# Aadat, Kynurenine/alpha-aminoadipate aminotransferase, mitochondrial in Rattus norvegicus

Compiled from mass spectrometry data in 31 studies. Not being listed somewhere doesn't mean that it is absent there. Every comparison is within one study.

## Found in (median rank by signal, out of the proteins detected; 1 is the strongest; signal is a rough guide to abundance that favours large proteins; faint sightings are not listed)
• kidney tubules — rank 48 of 5900 (1 study)
• glomerulus — rank 67 of 6200 (1 study)
• kidney — rank 57 of 4000 (6 studies, 35 to 170)
• urine — rank 130 of 1900 (1 study)
• primary hepatocytes — rank 200 of 2200 (1 study)
• liver — rank 300 of 3000 (14 studies, middle half 260 to 440)
• liver microtissues — rank 540 of 880 (1 study)
• testis — rank 1500 of 2900 (1 study)
• right ventricle — rank 2300 of 5300 (1 study)
• lateral septum — rank 2000 of 3800 (1 study)
• cerebellum molecular layer — rank 2600 of 5100 (1 study)
• spinal cord — rank 3500 of 7100 (1 study)
• cerebellar white matter — rank 3000 of 4900 (1 study)
• frontal cortex — rank 3500 of 5800 (2 studies, 3200 to 3700)
• hippocampus — rank 4400 of 8000 (3 studies, 3400 to 6100)

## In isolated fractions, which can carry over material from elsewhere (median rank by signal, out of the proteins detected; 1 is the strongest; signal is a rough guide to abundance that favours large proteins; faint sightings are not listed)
• juxtamedullary renal cortex, depleted of abundant proteins — rank 27 of 1500 (1 study)
• kidney, mitochondria — rank 50 of 810 (1 study)
• outer renal cortex, depleted of abundant proteins — rank 90 of 1500 (1 study)
• urine, extracellular vesicles — rank 99 of 410 (1 study)

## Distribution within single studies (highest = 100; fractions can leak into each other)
• kidney 100, liver 17, testis 2, heart 1, down to brain 1
• kidney 100

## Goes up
• hippocampus of 8.5-month-old male rats; NHE6 knockout vs wild type: 1.5× (n=7)

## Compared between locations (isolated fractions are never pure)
• Rattus norvegicus; kidney vs lung: quantified only in kidney (n=8, technical repeats)
• Rattus norvegicus; tubules vs glomeruli, after ex vivo perifusion: 2.2× higher (n=3)
• Rattus norvegicus; liver vs brain: 9.6× higher (n=8, technical repeats)
• Rattus norvegicus; lung vs kidney: quantified only in kidney (n=4)
• Rattus norvegicus; testis vs liver, both fresh frozen: quantified only in liver frozen (n=4)
• Rattus norvegicus; testis vs liver: quantified only in liver (n=3)